== Interactors of a BRCA1 splice isoform versus full-length BRCA1 in etoposide-treated human MDA-MB-231 cells ==

A FLAG-tagged alternatively spliced isoform of BRCA1 and full-length wild-type BRCA1 were each pulled down with anti-FLAG beads from MDA-MB-231 breast cancer cells treated with etoposide, a topoisomerase II poison that induces DNA double-strand breaks. BRCA1 partners with BARD1 through its N-terminal RING domain and with the BRCA1-A complex through its C-terminal BRCT domains.

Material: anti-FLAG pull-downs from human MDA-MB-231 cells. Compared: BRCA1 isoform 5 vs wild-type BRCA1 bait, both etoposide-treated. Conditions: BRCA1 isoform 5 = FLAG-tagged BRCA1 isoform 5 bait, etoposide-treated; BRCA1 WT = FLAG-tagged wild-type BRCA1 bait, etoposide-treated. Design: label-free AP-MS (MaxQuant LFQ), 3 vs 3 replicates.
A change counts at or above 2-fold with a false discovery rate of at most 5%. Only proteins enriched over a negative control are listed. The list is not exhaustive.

Of 1083 proteins tested, 1 was higher and 5 lower in “BRCA1 isoform 5” than in “BRCA1 WT”.

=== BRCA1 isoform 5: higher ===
BAG2 [O95816]: 2.5x, 3/3 agree, q=0.01.

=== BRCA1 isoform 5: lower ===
BARD1 [Q99728]: 3.4x, 3/3 agree, q=0.003.

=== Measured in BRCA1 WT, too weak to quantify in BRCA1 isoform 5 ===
BABAM2 [Q9NXR7]: 3/3 replicates; UIMC1 [Q96RL1]: 3/3 replicates; BRCC3 [P46736]: 3/3 replicates; ABRAXAS1 [Q6UWZ7]: 3/3 replicates.

The BRCA1-A subunits RAP80, Abraxas, BRCC36 and BRE/BABAM2 were not detected with the isoform, and BARD1 was about 3-fold lower. The co-chaperone BAG2 was 2.5-fold higher, which could reflect altered folding of the isoform.